# Proteins in the dorsal subventricular zone of human fetal brain at mid-gestation (FFPE autopsy tissue) (1 to 387 of 774)

The dorsal subventricular zone is the germinal layer lying just outside the ventricular zone that lines the lateral ventricles. Radial glia and intermediate progenitors there generate the neurons of the cerebral cortex. Cores of this zone were punched from formalin-fixed, paraffin-embedded normal fetal autopsy brains at 14–16 gestational weeks, and the proteins were extracted by heating and measured by label-free mass spectrometry.

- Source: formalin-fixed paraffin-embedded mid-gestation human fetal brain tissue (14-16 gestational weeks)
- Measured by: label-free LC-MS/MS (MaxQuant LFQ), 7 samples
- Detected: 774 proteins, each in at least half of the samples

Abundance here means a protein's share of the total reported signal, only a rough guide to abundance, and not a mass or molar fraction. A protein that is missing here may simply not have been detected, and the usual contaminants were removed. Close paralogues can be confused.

| gene | description | abundance (%) |
| --- | --- | --- |
| H4C1 | Histone H4 | 19 |
| H2BC4/H2BC14/H2BC15/… | Histone H2B type 1-C/E/F/G/I | 14 |
| H2AC4/H2AC25 | Histone H2A type 1-B/E | 11 |
| H3-3A | Histone H3.3 | 8.2 |
| TUBA1A/TUBA3D/TUBA3C/… | Tubulin alpha-1A chain | 4.9 |
| ALB | Albumin | 4.5 |
| ACTG1 | Actin, cytoplasmic 2 | 4.3 |
| VIM | Vimentin | 1.7 |
| TUBB4B | Tubulin beta-4B chain | 1.3 |
| TUBB2B | Tubulin beta-2B chain | 1 |
| STMN1 | Stathmin | 0.9 |
| UBA52/RPS27A/UBB/… | Ubiquitin-ribosomal protein eL40 fusion protein | 0.81 |
| HBG2 | Hemoglobin subunit gamma-2 | 0.79 |
| CKB | Creatine kinase B-type | 0.75 |
| DPYSL2 | Dihydropyrimidinase-related protein 2 | 0.72 |
| FABP7 | Fatty acid-binding protein, brain | 0.68 |
| PPIA | Peptidyl-prolyl cis-trans isomerase A | 0.68 |
| MAP1B | Microtubule-associated protein 1B | 0.66 |
| HBA1 | Hemoglobin subunit alpha | 0.64 |
| PRDX2 | Peroxiredoxin-2 | 0.52 |
| TUBB3 | Tubulin beta-3 chain | 0.49 |
| DPYSL3 | Dihydropyrimidinase-related protein 3 | 0.48 |
| YWHAZ | 14-3-3 protein zeta/delta | 0.45 |
| HSPA8 | Heat shock cognate 71 kDa protein | 0.44 |
| FABP5 | Fatty acid-binding protein 5 | 0.44 |
| TUBB | Tubulin beta chain | 0.42 |
| HBB | Hemoglobin subunit beta | 0.4 |
| TTR | Transthyretin | 0.39 |
| H1-4 | Histone H1.4 | 0.39 |
| H1-5 | Histone H1.5 | 0.37 |
| CFL1 | Cofilin-1 | 0.33 |
| PKM | Pyruvate kinase PKM | 0.29 |
| GAPDH | Glyceraldehyde-3-phosphate dehydrogenase | 0.28 |
| ENO1 | Alpha-enolase | 0.26 |
| H2AC14/H2AC12/H2AC11/… | Histone H2A type 1-J | 0.25 |
| DDAH2 | Putative hydrolase DDAH2 | 0.24 |
| HSP90AA1 | Heat shock protein HSP 90-alpha | 0.22 |
| PRDX1 | Peroxiredoxin-1 | 0.22 |
| CALM3/CALM2/CALM1 | Calmodulin-3 | 0.21 |
| GDI1 | Rab GDP dissociation inhibitor alpha | 0.21 |
| PTMA | Prothymosin alpha | 0.19 |
| EEF1A1P5/EEF1A1 | Putative elongation factor 1-alpha-like 3 | 0.18 |
| ATP5F1A | ATP synthase F(1) complex subunit alpha, mitochondrial | 0.17 |
| ANXA5 | Annexin A5 | 0.17 |
| YWHAG | 14-3-3 protein gamma | 0.16 |
| AFP | Alpha-fetoprotein | 0.15 |
| FSCN1 | Fascin | 0.15 |
| HSPA1B/HSPA1A | Heat shock 70 kDa protein 1B | 0.15 |
| H1-2 | Histone H1.2 | 0.15 |
| DDAH1 | N(G),N(G)-dimethylarginine dimethylaminohydrolase 1 | 0.13 |
| UBA1 | Ubiquitin-like modifier-activating enzyme 1 | 0.13 |
| INA | Alpha-internexin | 0.12 |
| H1-3 | Histone H1.3 | 0.12 |
| YWHAE | 14-3-3 protein epsilon | 0.12 |
| HNRNPA2B1 | Heterogeneous nuclear ribonucleoproteins A2/B1 | 0.11 |
| SERPINA1 | Alpha-1-antitrypsin | 0.11 |
| HSPB1 | Heat shock protein beta-1 | 0.1 |
| SRSF3 | Serine/arginine-rich splicing factor 3 | 0.1 |
| TPI1 | Triosephosphate isomerase | 0.1 |
| ATP5F1B | ATP synthase F(1) complex subunit beta, mitochondrial | 0.1 |
| CRYM | Ketimine reductase mu-crystallin | 0.1 |
| CRMP1 | Dihydropyrimidinase-related protein 1 | 0.1 |
| HNRNPK | Heterogeneous nuclear ribonucleoprotein K | 0.099 |
| H2AZ2/H2AZ1 | Histone H2A.V | 0.097 |
| DYNC1H1 | Cytoplasmic dynein 1 heavy chain 1 | 0.096 |
| PAFAH1B3 | Platelet-activating factor acetylhydrolase IB subunit alpha1 | 0.095 |
| CCT2 | T-complex protein 1 subunit beta | 0.092 |
| H2BC21/H2BC11 | Histone H2B type 2-E | 0.091 |
| H1-0 | Histone H1.0 | 0.09 |
| SCRN1 | Secernin-1 | 0.088 |
| EZR | Ezrin | 0.086 |
| VCP | Transitional endoplasmic reticulum ATPase | 0.085 |
| DYNLRB1/DYNLRB2 | Dynein light chain roadblock-type 1 | 0.085 |
| PGLS | 6-phosphogluconolactonase | 0.083 |
| DCX | Neuronal migration protein doublecortin | 0.081 |
| GNAO1 | Guanine nucleotide-binding protein G(o) subunit alpha | 0.08 |
| MSN | Moesin | 0.08 |
| PHGDH | D-3-phosphoglycerate dehydrogenase | 0.079 |
| DBN1 | Drebrin | 0.079 |
| TBCA | Tubulin-specific chaperone A | 0.077 |
| CAPZA2 | F-actin-capping protein subunit alpha-2 | 0.077 |
| DPYSL5 | Dihydropyrimidinase-related protein 5 | 0.076 |
| LDHB | L-lactate dehydrogenase B chain | 0.075 |
| GNB1 | Guanine nucleotide-binding protein G(I)/G(S)/G(T) subunit beta-1 | 0.073 |
| ENO2 | Gamma-enolase | 0.072 |
| SNRPD3 | Small nuclear ribonucleoprotein Sm D3 | 0.071 |
| SRSF7 | Serine/arginine-rich splicing factor 7 | 0.071 |
| YWHAH | 14-3-3 protein eta | 0.07 |
| LDHA | L-lactate dehydrogenase A chain | 0.068 |
| ERH | Enhancer of rudimentary homolog | 0.068 |
| NES | Nestin | 0.067 |
| SPTAN1 | Spectrin alpha chain, non-erythrocytic 1 | 0.066 |
| PGK1 | Phosphoglycerate kinase 1 | 0.066 |
| TF | Serotransferrin | 0.066 |
| TPM3 | Tropomyosin alpha-3 chain | 0.066 |
| NCL | Nucleolin | 0.065 |
| RAB11B/RAB11A | Ras-related protein Rab-11B | 0.065 |
| PFN1 | Profilin-1 | 0.063 |
| RPSA | Small ribosomal subunit protein uS2 | 0.062 |
| EIF4A2 | Eukaryotic initiation factor 4A-II | 0.062 |
| MAP2 | Microtubule-associated protein 2 | 0.062 |
| HNRNPA1/HNRNPA1L2 | Heterogeneous nuclear ribonucleoprotein A1 | 0.061 |
| SPTBN1 | Spectrin beta chain, non-erythrocytic 1 | 0.06 |
| RPS16 | Small ribosomal subunit protein uS9 | 0.06 |
| TCP1 | T-complex protein 1 subunit alpha | 0.06 |
| SEPTIN11 | Septin-11 | 0.058 |
| PRF1 | Perforin-1 | 0.058 |
| TKT | Transketolase | 0.056 |
| TMSB4X | Thymosin beta-4 | 0.055 |
| LMNB1 | Lamin-B1 | 0.054 |
| PEBP1 | Phosphatidylethanolamine-binding protein 1 | 0.054 |
| ARPC4 | Actin-related protein 2/3 complex subunit 4 | 0.053 |
| RPS7 | Small ribosomal subunit protein eS7 | 0.053 |
| HSPE1 | 10 kDa heat shock protein, mitochondrial | 0.053 |
| ALDOA | Fructose-bisphosphate aldolase A | 0.053 |
| H1-10 | Histone H1.10 | 0.053 |
| UCHL1 | Ubiquitin carboxyl-terminal hydrolase isozyme L1 | 0.052 |
| RPS3 | Small ribosomal subunit protein uS3 | 0.051 |
| HSPA5 | Endoplasmic reticulum chaperone BiP | 0.05 |
| GDI2 | Rab GDP dissociation inhibitor beta | 0.05 |
| RBMX/RBMXL1 | RNA-binding motif protein, X chromosome | 0.05 |
| MACROH2A1 | Core histone macro-H2A.1 | 0.05 |
| CCT8 | T-complex protein 1 subunit theta | 0.049 |
| GNB2 | Guanine nucleotide-binding protein G(I)/G(S)/G(T) subunit beta-2 | 0.049 |
| TMPO | Lamina-associated polypeptide 2, isoforms beta/gamma | 0.049 |
| EEF2 | Elongation factor 2 | 0.048 |
| EEF1D | Elongation factor 1-delta | 0.048 |
| MACROH2A2 | Core histone macro-H2A.2 | 0.048 |
| HP1BP3 | Heterochromatin protein 1-binding protein 3 | 0.047 |
| LRRC47 | Leucine-rich repeat-containing protein 47 | 0.047 |
| SRSF1 | Serine/arginine-rich splicing factor 1 | 0.046 |
| RAN | GTP-binding nuclear protein Ran | 0.046 |
| KPNB1 | Importin subunit beta-1 | 0.046 |
| STMN2 | Stathmin-2 | 0.046 |
| HNRNPU | Heterogeneous nuclear ribonucleoprotein U | 0.046 |
| FLNA | Filamin-A | 0.046 |
| PPA1 | Inorganic pyrophosphatase | 0.045 |
| HNRNPC | Heterogeneous nuclear ribonucleoproteins C1/C2 | 0.045 |
| CCT4 | T-complex protein 1 subunit delta | 0.045 |
| CARHSP1 | Calcium-regulated heat-stable protein 1 | 0.045 |
| SFPQ | Splicing factor, proline- and glutamine-rich | 0.044 |
| HNRNPD | Heterogeneous nuclear ribonucleoprotein D0 | 0.044 |
| RPS20 | Small ribosomal subunit protein uS10 | 0.044 |
| IRGQ | Immunity-related GTPase family Q protein | 0.044 |
| UBE2N/UBE2NL | Ubiquitin-conjugating enzyme E2 N | 0.043 |
| HSP90AB1 | Heat shock protein HSP 90-beta | 0.043 |
| PDCD5 | Programmed cell death protein 5 | 0.043 |
| LSM3 | U6 snRNA-associated Sm-like protein LSm3 | 0.043 |
| L1CAM | Neural cell adhesion molecule L1 | 0.043 |
| MARCKSL1 | MARCKS-related protein | 0.042 |
| CCT6A | T-complex protein 1 subunit zeta | 0.042 |
| HNRNPH1 | Heterogeneous nuclear ribonucleoprotein H | 0.042 |
| SNRPD1 | Small nuclear ribonucleoprotein Sm D1 | 0.04 |
| C3 | Complement C3 | 0.04 |
| JPT1 | Jupiter microtubule associated homolog 1 | 0.04 |
| PCBP1 | Poly(rC)-binding protein 1 | 0.04 |
| TMSB15B/TMSB15A | Thymosin beta-15B | 0.04 |
| ANXA6 | Annexin A6 | 0.039 |
| MIF | Macrophage migration inhibitory factor | 0.038 |
| PRDX6 | Peroxiredoxin-6 | 0.038 |
| SARNP | SAP domain-containing ribonucleoprotein | 0.038 |
| GANAB | Neutral alpha-glucosidase AB | 0.037 |
| AGT | Angiotensinogen | 0.037 |
| TMSB10 | Thymosin beta-10 | 0.036 |
| APOB | Apolipoprotein B-100 | 0.036 |
| CLTC | Clathrin heavy chain 1 | 0.036 |
| CCT3 | T-complex protein 1 subunit gamma | 0.036 |
| PSMB6 | Proteasome subunit beta type-6 | 0.036 |
| NCAN | Neurocan core protein | 0.035 |
| SRP14 | Signal recognition particle 14 kDa protein | 0.035 |
| SEPTIN2 | Septin-2 | 0.035 |
| SET/SETSIP | Protein SET | 0.035 |
| NCAM1 | Neural cell adhesion molecule 1 | 0.035 |
| YWHAQ | 14-3-3 protein theta | 0.034 |
| USP5 | Ubiquitin carboxyl-terminal hydrolase 5 | 0.034 |
| MAP4 | Microtubule-associated protein 4 | 0.034 |
| HNRNPR | Heterogeneous nuclear ribonucleoprotein R | 0.034 |
| DDX39B/DDX39A | Spliceosome RNA helicase DDX39B | 0.034 |
| RPS14 | Small ribosomal subunit protein uS11 | 0.033 |
| NPEPPS | Puromycin-sensitive aminopeptidase | 0.033 |
| MDH2 | Malate dehydrogenase, mitochondrial | 0.033 |
| RAB6A | Ras-related protein Rab-6A | 0.033 |
| HSPD1 | 60 kDa heat shock protein, mitochondrial | 0.033 |
| PAICS | Bifunctional phosphoribosylaminoimidazole carboxylase/phosphoribosylaminoimidazole succinocarboxamide synthetase | 0.033 |
| GSTP1 | Glutathione S-transferase P | 0.033 |
| RAB7A | Ras-related protein Rab-7a | 0.033 |
| HNRNPH3 | Heterogeneous nuclear ribonucleoprotein H3 | 0.032 |
| RAB2A/RAB2B | Ras-related protein Rab-2A | 0.032 |
| PEA15 | Astrocytic phosphoprotein PEA-15 | 0.032 |
| FASN | Fatty acid synthase | 0.032 |
| RPL12 | Large ribosomal subunit protein uL11 | 0.032 |
| VCAN | Versican core protein | 0.031 |
| PTMS | Parathymosin | 0.031 |
| RPS9 | Small ribosomal subunit protein uS4 | 0.03 |
| PHB1 | Prohibitin 1 | 0.03 |
| RPS28 | Small ribosomal subunit protein eS28 | 0.03 |
| RUVBL2 | RuvB-like 2 | 0.03 |
| MAPT | Microtubule-associated protein tau | 0.03 |
| BASP1 | Brain acid soluble protein 1 | 0.03 |
| RPL6 | Large ribosomal subunit protein eL6 | 0.03 |
| RPS18 | Small ribosomal subunit protein uS13 | 0.029 |
| RPL13 | Large ribosomal subunit protein eL13 | 0.029 |
| EEF1G | Elongation factor 1-gamma | 0.029 |
| PHPT1 | 14 kDa phosphohistidine phosphatase | 0.028 |
| RPL7 | Large ribosomal subunit protein uL30 | 0.028 |
| PABPC1 | Polyadenylate-binding protein 1 | 0.028 |
| PDIA3 | Protein disulfide-isomerase A3 | 0.028 |
| RTN4 | Reticulon-4 | 0.028 |
| ATP1A3 | Sodium/potassium-transporting ATPase subunit alpha-3 | 0.027 |
| CNDP2 | Cytosolic non-specific dipeptidase | 0.027 |
| ARHGDIA | Rho GDP-dissociation inhibitor 1 | 0.027 |
| CAND1 | Cullin-associated NEDD8-dissociated protein 1 | 0.027 |
| SRM | Spermidine synthase | 0.026 |
| PARP1 | Poly [ADP-ribose] polymerase 1 | 0.026 |
| CYFIP1 | Cytoplasmic FMR1-interacting protein 1 | 0.026 |
| RPS13 | Small ribosomal subunit protein uS15 | 0.026 |
| ANK2 | Ankyrin-2 | 0.026 |
| HSP90B1 | Endoplasmin | 0.025 |
| ALYREF | THO complex subunit 4 | 0.025 |
| PGD | 6-phosphogluconate dehydrogenase, decarboxylating | 0.025 |
| XRCC6 | X-ray repair cross-complementing protein 6 | 0.025 |
| CCT5 | T-complex protein 1 subunit epsilon | 0.025 |
| UBE2V2 | Ubiquitin-conjugating enzyme E2 variant 2 | 0.025 |
| PSMA6 | Proteasome subunit alpha type-6 | 0.025 |
| CUTA | Protein CutA | 0.024 |
| ELAVL1 | ELAV-like protein 1 | 0.024 |
| PPP2R1A | Serine/threonine-protein phosphatase 2A 65 kDa regulatory subunit A alpha isoform | 0.024 |
| ALDOC | Fructose-bisphosphate aldolase C | 0.023 |
| STXBP1 | Syntaxin-binding protein 1 | 0.023 |
| MATR3 | Matrin-3 | 0.023 |
| RPS10/RPS10P5 | Small ribosomal subunit protein eS10 | 0.023 |
| PGAM1/PGAM2 | Phosphoglycerate mutase 1 | 0.023 |
| EXOC3L4 | Exocyst complex component 3-like protein 4 | 0.023 |
| RPL31 | Large ribosomal subunit protein eL31 | 0.022 |
| PAFAH1B2 | Platelet-activating factor acetylhydrolase IB subunit alpha2 | 0.022 |
| A2M | Alpha-2-macroglobulin | 0.022 |
| DPYSL4 | Dihydropyrimidinase-related protein 4 | 0.022 |
| NSFL1C | NSFL1 cofactor p47 | 0.022 |
| PGRMC1 | Membrane-associated progesterone receptor component 1 | 0.021 |
| ILF2 | Interleukin enhancer-binding factor 2 | 0.021 |
| DDX17 | Probable ATP-dependent RNA helicase DDX17 | 0.021 |
| C4A/C4B | Complement C4-A | 0.02 |
| AHSG | Alpha-2-HS-glycoprotein | 0.02 |
| HNRNPM | Heterogeneous nuclear ribonucleoprotein M | 0.02 |
| CORO1C | Coronin-1C | 0.02 |
| NACA | Nascent polypeptide-associated complex subunit alpha | 0.02 |
| PTBP1 | Polypyrimidine tract-binding protein 1 | 0.019 |
| TUBB2A | Tubulin beta-2A chain | 0.019 |
| PDIA6 | Protein disulfide-isomerase A6 | 0.019 |
| MYH10 | Myosin-10 | 0.019 |
| RPL22 | Large ribosomal subunit protein eL22 | 0.019 |
| RACK1 | Small ribosomal subunit protein RACK1 | 0.019 |
| FUBP1 | Far upstream element-binding protein 1 | 0.019 |
| TAGLN2 | Transgelin-2 | 0.019 |
| APEX1 | DNA repair nuclease/redox regulator APEX1 | 0.019 |
| HSD17B10 | 3-hydroxyacyl-CoA dehydrogenase type-2 | 0.019 |
| RAB1A | Ras-related protein Rab-1A | 0.019 |
| LMNB2 | Lamin-B2 | 0.019 |
| RPS19 | Small ribosomal subunit protein eS19 | 0.019 |
| PCBP2 | Poly(rC)-binding protein 2 | 0.019 |
| UBE2V1 | Ubiquitin-conjugating enzyme E2 variant 1 | 0.018 |
| PSMB5 | Proteasome subunit beta type-5 | 0.018 |
| MDH1 | Malate dehydrogenase, cytoplasmic | 0.018 |
| PRR36 | Proline-rich protein 36 | 0.018 |
| PYGB | Glycogen phosphorylase, brain form | 0.018 |
| TNC | Tenascin | 0.018 |
| PSMA3 | Proteasome subunit alpha type-3 | 0.018 |
| CAPZA1 | F-actin-capping protein subunit alpha-1 | 0.018 |
| AMBP | Protein AMBP | 0.018 |
| SRSF10 | Serine/arginine-rich splicing factor 10 | 0.018 |
| APOA1 | Apolipoprotein A-I | 0.018 |
| RPL18 | Large ribosomal subunit protein eL18 | 0.018 |
| MYL6 | Myosin light polypeptide 6 | 0.017 |
| PFN2 | Profilin-2 | 0.017 |
| PFDN1 | Prefoldin subunit 1 | 0.017 |
| KHSRP | Far upstream element-binding protein 2 | 0.017 |
| RPL11 | Large ribosomal subunit protein uL5 | 0.017 |
| RPS2 | Small ribosomal subunit protein uS5 | 0.017 |
| MAPK1 | Mitogen-activated protein kinase 1 | 0.017 |
| CENPV | Centromere protein V | 0.017 |
| PARK7 | Parkinson disease protein 7 | 0.017 |
| SARS1 | Serine--tRNA ligase, cytoplasmic | 0.017 |
| RPS8 | Small ribosomal subunit protein eS8 | 0.017 |
| PALM | Paralemmin-1 | 0.017 |
| DCTN1 | Dynactin subunit 1 | 0.017 |
| VAT1 | Synaptic vesicle membrane protein VAT-1 homolog | 0.017 |
| MAT2B | Methionine adenosyltransferase 2 subunit beta | 0.017 |
| ST13/ST13P4/ST13P5 | Hsc70-interacting protein | 0.017 |
| NAP1L4 | Nucleosome assembly protein 1-like 4 | 0.017 |
| DCTPP1 | dCTP pyrophosphatase 1 | 0.016 |
| TUBB4A | Tubulin beta-4A chain | 0.016 |
| GOT1 | Aspartate aminotransferase, cytoplasmic | 0.016 |
| RUVBL1 | RuvB-like 1 | 0.016 |
| MCM3 | DNA replication licensing factor MCM3 | 0.016 |
| RPLP0/RPLP0P6 | Large ribosomal subunit protein uL10 | 0.016 |
| TPM4 | Tropomyosin alpha-4 chain | 0.016 |
| CSTB | Cystatin-B | 0.016 |
| CLU | Clusterin | 0.016 |
| RALY | RNA-binding protein Raly | 0.016 |
| PRDX5 | Peroxiredoxin-5, mitochondrial | 0.016 |
| PABPN1/BCL2L2 | Polyadenylate-binding protein 2 | 0.016 |
| GNAQ | Guanine nucleotide-binding protein G(q) subunit alpha | 0.016 |
| SNRPD2 | Small nuclear ribonucleoprotein Sm D2 | 0.016 |
| TALDO1 | Transaldolase | 0.015 |
| RPL30 | Large ribosomal subunit protein eL30 | 0.015 |
| AP2B1 | AP-2 complex subunit beta | 0.015 |
| RAC3/RAC2 | Ras-related C3 botulinum toxin substrate 3 | 0.015 |
| HMGB2 | High mobility group protein B2 | 0.015 |
| GPC2 | Glypican-2 | 0.015 |
| GMFB | Glia maturation factor beta | 0.015 |
| ANXA2/ANXA2P2 | Annexin A2 | 0.015 |
| AK1 | Adenylate kinase isoenzyme 1 | 0.015 |
| LIN7C/LIN7A | Protein lin-7 homolog C | 0.015 |
| NEDD4L | E3 ubiquitin-protein ligase NEDD4-like | 0.015 |
| PSMA4 | Proteasome subunit alpha type-4 | 0.015 |
| GFAP | Glial fibrillary acidic protein | 0.015 |
| OXSR1 | Serine/threonine-protein kinase OSR1 | 0.015 |
| CANX | Calnexin | 0.015 |
| ATP6V1B2 | V-type proton ATPase subunit B, brain isoform | 0.015 |
| STX7 | Syntaxin-7 | 0.015 |
| IGKC | Immunoglobulin kappa constant | 0.015 |
| HSPA4 | Heat shock 70 kDa protein 4 | 0.015 |
| EPB41L3 | Band 4.1-like protein 3 | 0.014 |
| RPS11 | Small ribosomal subunit protein uS17 | 0.014 |
| CDH2 | Cadherin-2 | 0.014 |
| AKR1B1 | Aldo-keto reductase family 1 member B1 | 0.014 |
| GLOD4 | Glyoxalase domain-containing protein 4 | 0.014 |
| PSMA5 | Proteasome subunit alpha type-5 | 0.014 |
| UGP2 | UTP--glucose-1-phosphate uridylyltransferase | 0.014 |
| NAGK | N-acetyl-D-glucosamine kinase | 0.014 |
| WDR1 | WD repeat-containing protein 1 | 0.014 |
| MAPRE1 | Microtubule-associated protein RP/EB family member 1 | 0.014 |
| DSTN | Destrin | 0.014 |
| ATAT1 | Alpha-tubulin N-acetyltransferase 1 | 0.014 |
| PGRMC2 | Membrane-associated progesterone receptor component 2 | 0.014 |
| ALDH9A1 | 4-trimethylaminobutyraldehyde dehydrogenase | 0.014 |
| QDPR | Dihydropteridine reductase | 0.014 |
| CIRBP | Cold-inducible RNA-binding protein | 0.014 |
| RAB10 | Ras-related protein Rab-10 | 0.014 |
| HMGB1/HMGB1P1 | High mobility group protein B1 | 0.014 |
| DYNC1I2 | Cytoplasmic dynein 1 intermediate chain 2 | 0.013 |
| SYNCRIP | Heterogeneous nuclear ribonucleoprotein Q | 0.013 |
| UFM1 | Ubiquitin-fold modifier 1 | 0.013 |
| ACTN4 | Alpha-actinin-4 | 0.013 |
| HINT1 | Adenosine 5'-monophosphoramidase HINT1 | 0.013 |
| NEDD8 | Ubiquitin-like protein NEDD8 | 0.013 |
| PPP2R5E | Serine/threonine-protein phosphatase 2A 56 kDa regulatory subunit epsilon isoform | 0.013 |
| SRRM2 | Serine/arginine repetitive matrix protein 2 | 0.013 |
| PSMA2 | Proteasome subunit alpha type-2 | 0.013 |
| ACOT7 | Cytosolic acyl coenzyme A thioester hydrolase | 0.013 |
| DNM1L | Dynamin-1-like protein | 0.013 |
| NPM1 | Nucleophosmin | 0.013 |
| KCTD12 | BTB/POZ domain-containing protein KCTD12 | 0.013 |
| RPL8 | Large ribosomal subunit protein uL2 | 0.013 |
| ANP32A | Acidic leucine-rich nuclear phosphoprotein 32 family member A | 0.012 |
| NAP1L1 | Nucleosome assembly protein 1-like 1 | 0.012 |
| STIP1 | Stress-induced-phosphoprotein 1 | 0.012 |
| FAU | Ubiquitin-like FUBI-ribosomal protein eS30 fusion protein | 0.012 |
| DNM1 | Dynamin-1 | 0.012 |
| MYL12A/MYL12B | Myosin regulatory light chain 12A | 0.012 |
| RANBP1 | Ran-specific GTPase-activating protein | 0.012 |
| ACAT2 | Acetyl-CoA acetyltransferase, cytosolic | 0.012 |
| NONO | Non-POU domain-containing octamer-binding protein | 0.012 |
| CNTN1 | Contactin-1 | 0.012 |
| TRIM28 | Transcription intermediary factor 1-beta | 0.012 |
| NUDT3 | Diphosphoinositol polyphosphate phosphohydrolase 1 | 0.012 |
| CLIC1 | Chloride intracellular channel protein 1 | 0.012 |
| CAPZB | F-actin-capping protein subunit beta | 0.012 |
| HSPA9 | Stress-70 protein, mitochondrial | 0.012 |
| PHB2 | Prohibitin-2 | 0.012 |
| FARSB | Phenylalanine--tRNA ligase beta subunit | 0.012 |
| UBQLN4/UBQLN1 | Ubiquilin-4 | 0.012 |
| RPL7A | Large ribosomal subunit protein eL8 | 0.012 |
| RBM39 | RNA-binding protein 39 | 0.011 |
| TBCB | Tubulin-folding cofactor B | 0.011 |
| PSIP1 | PC4 and SFRS1-interacting protein | 0.011 |
| RPS5 | Small ribosomal subunit protein uS7 | 0.011 |
| CLIP2 | CAP-Gly domain-containing linker protein 2 | 0.011 |
| ADD1 | Alpha-adducin | 0.011 |
| KIF2A | Kinesin-like protein KIF2A | 0.011 |
| ATP5PO | ATP synthase peripheral stalk subunit OSCP, mitochondrial | 0.011 |
| LSM2 | U6 snRNA-associated Sm-like protein LSm2 | 0.011 |
| KRAS | GTPase KRas | 0.011 |
| GAP43 | Neuromodulin | 0.011 |
| DCLK1 | Serine/threonine-protein kinase DCLK1 | 0.011 |
| PDXP | Chronophin | 0.011 |
| DCTN2 | Dynactin subunit 2 | 0.011 |

Vimentin, FABP7 and FABP5 rank high, consistent with a progenitor-rich zone of radial glia. Transthyretin and alpha-fetoprotein likely reflect the adjacent ventricular fluid and fetal plasma rather than the progenitor cells themselves. Hemoglobins and albumin show that the tissue holds blood.